**Polar metabolites and fatty acids in the liver of fed, saline-injected male C57BL/6J mice**

Liver tissue from the left lateral lobe of male C57BL/6J mice was extracted with methanol, water and chloroform. The extracts were derivatised with methoxyamine and trimethylsilyl reagents and measured by targeted GC-MS on a triple quadrupole instrument. These mice received daily saline injections as controls in a study of macrophage expansion by CSF1, and had free access to normal chow.

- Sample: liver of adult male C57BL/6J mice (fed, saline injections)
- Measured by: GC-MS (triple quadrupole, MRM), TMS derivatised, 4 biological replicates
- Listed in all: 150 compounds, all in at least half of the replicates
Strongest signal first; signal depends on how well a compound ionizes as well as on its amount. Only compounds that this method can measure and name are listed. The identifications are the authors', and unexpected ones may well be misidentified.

- Phosphoric acid
- Glucose
- Pyroglutamic acid
- Urea
- Taurine
- Glycine
- Leucine
- Palmitic acid
- Proline
- Valine
- Stearic acid
- Glycerol 3-phosphate
- Aspartic acid
- Nicotinamide
- Serine
- Isoleucine
- Inositol
- Glutathione
- Tyrosine
- Mannose
- Alanine
- Ornithine
- Dihydroxyacetone phosphate
- Succinic acid
- Inosine
- Glutamine
- 3-Hydroxybutyric acid
- Eicosapentaenoic acid
- Glutamic acid
- Arachidonic acid
- Kynurenine
- Oleic acid
- Threonine
- Phenylalanine
- N-Formylmethionine
- Glycerol
- Linoleic acid
- Cholesterol
- Hypoxanthine
- Xanthine
- Tryptophan
- Lysine
- beta-Alanine
- Ethanolamine
- Inositol phosphate
- Cysteine
- Threonic acid
- Glucosamine
- Sorbitol
- Fumaric acid
- Phosphoethanolamine
- Glycolic acid
- GABA
- Histidine
- Sarcosine
- Nonanoic acid
- Elaidic acid
- Malic acid
- Fructose
- Adenosine
- Glyceric acid
- Oxalic acid
- Glucose 6-phosphate
- Hypotaurine
- Sucrose
- 3-Hydroxypropionic acid
- 4-Hydroxyphenyllactic acid
- Sedoheptulose
- 2-Hydroxyglutaric acid
- Adenine
- Uric acid
- 1,6-Anhydroglucose
- Glucuronic acid
- Caproic acid
- Xanthosine
- Myristic acid
- Docosahexaenoic acid
- Dimethylglycine
- Xylitol
- 2-Aminoadipic acid
- Palmitoleic acid
- Gluconic acid
- Mannose 6-phosphate
- Glyoxylic acid
- Citric acid
- 2-Hydroxybutyric acid
- Sedoheptulose 7-phosphate
- Octanoic acid
- 2-Aminopimelic acid
- Decanoic acid
- Lauric acid
- Pyruvic acid
- Ribonic acid
- 3-Hydroxyisovaleric acid
- 5-Methoxytryptamine
- Fructose 1-phosphate
- Asparagine
- Cadaverine
- Glycerol 2-phosphate
- Tagatose
- Uracil
- Citramalic acid
- Dihydrouracil
- Ribose
- Pantothenic acid
- Octopamine
- Putrescine
- Ribose 5-phosphate
- Ribitol
- Glutamic acid 5-methyl ester
- Fructose 6-phosphate
- 2-Aminobutyric acid
- Creatinine
- 2-Hydroxyisobutyric acid
- Methionine
- Uridine
- 3-Aminoisobutyric acid
- Acetoacetic acid
- Glutaric acid
- Arginine
- Glucono-1,4-lactone
- Octadecanol
- 5-Aminovaleric acid
- Erythritol
- 1-Hexadecanol
- Adipic acid
- 2-Hydroxyisovaleric acid
- Glycylglycine
- Erythrulose
- Homocysteine
- N-Acetylmannosamine
- 3-Phosphoglyceric acid
- N-Acetylserine
- Acetylglycine
- Deoxyuridine
- Arabitol
- Nicotinic acid
- Glucaric acid
- 3-Methyladipic acid
- N-Acetylalanine
- Cystathionine
- Guanosine
- Isocitric acid
- 1,5-Anhydroglucitol
- Mesaconic acid
- Cytosine
- N-Butyrylglycine
- Guanine
- Phenylacetic acid
- N-Acetylaspartic acid

Phosphoric acid, glucose, pyroglutamic acid, urea and taurine lead the list. Phosphoric acid may partly come from breakdown of phosphorylated metabolites during sample preparation.